Small molecules in human serous cystadenoma pancreatic cyst fluid (LC-MS, positive mode)

Cyst fluid was aspirated from surgically resected pancreatic serous cystadenomas, benign cysts lined by glycogen-rich epithelium, and frozen until analysis. Untargeted reversed-phase LC-MS in positive ion mode profiled the small molecules present.

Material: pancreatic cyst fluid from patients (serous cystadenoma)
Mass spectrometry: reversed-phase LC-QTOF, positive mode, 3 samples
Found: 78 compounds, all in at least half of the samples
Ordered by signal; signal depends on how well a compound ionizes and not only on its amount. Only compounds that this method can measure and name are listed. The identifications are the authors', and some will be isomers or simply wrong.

1. Isoleucine
2. Tyrosine
3. Valine
4. MG 18:1
5. Pyroglutamic acid
6. N-Acetylserine; detected in 2 of 3
7. Glucose
8. 5-Aminopentanoic acid
9. Uric acid
10. 1-Methylxanthine; detected in 2 of 3
11. SM 18:1;O2/24:0
12. LPC 16:0
13. Spermine
14. Citric acid
15. Hypoxanthine
16. Cholesterol
17. Ribose
18. Oleic acid
19. Deoxyguanosine
20. Creatine
21. Phenylalanine
22. Carnitine
23. Spermidine
24. 4-Hydroxyproline
25. Hippuric acid
26. alpha-Linolenic acid
27. Cortisol
28. Tryptophan; detected in 2 of 3
29. Elaidic acid
30. Nicotinamide; detected in 2 of 3
31. PC 16:0_18:0; detected in 2 of 3
32. Butyrylcarnitine (tentative)
33. Isobutyrylcarnitine (tentative)
34. Azelaic acid
35. Lysine
36. Glycochenodeoxycholic acid
37. Isovalerylcarnitine (tentative)
38. Homogentisic acid
39. 3-Hydroxybenzaldehyde
40. Creatinine; detected in 2 of 3
41. Phosphocholine; detected in 2 of 3
42. Galactitol or Dulcitol; detected in 2 of 3
43. Arginine
44. Prostaglandin E2; detected in 2 of 3
45. MG 14:0
46. N-Acetylalanine
47. Ornithine
48. Hydroxylysine
49. 5-Aminolevulinic acid
50. Glycocholic acid
51. Sucrose
52. 2-Hydroxybutyric acid
53. Cholesterol sulfate; detected in 2 of 3
54. Corticosterone
55. Adipic acid
56. Cystathionine; detected in 2 of 3
57. Pantothenic acid
58. Suberic acid
59. N-Acetylglycine; detected in 2 of 3
60. Phosphoethanolamine; detected in 2 of 3
61. Asparagine
62. 1-Methyladenosine
63. CAR 8:1 (tentative); detected in 2 of 3
64. dUMP
65. UMP
66. Cortisone; detected in 2 of 3
67. Estrone; detected in 2 of 3
68. Hexanoylcarnitine (tentative)
69. Histidine; detected in 2 of 3
70. 5'-Methylthioadenosine; detected in 2 of 3
71. N-Acetylleucine; detected in 2 of 3
72. Decenoylcarnitine (tentative); detected in 2 of 3
73. Sebacic acid
74. Citrulline
75. Progesterone
76. delta-Valerolactone; detected in 2 of 3
77. N-Acetylaspartic acid; detected in 2 of 3
78. Carnosine; detected in 2 of 3

Amino acids dominate in positive mode, led by isoleucine, tyrosine and valine, with glucose, uric acid and polyamines also prominent. 1-Methylxanthine, a caffeine metabolite, reflects coffee, tea or chocolate intake. Several acylcarnitine assignments are marked tentative by the authors.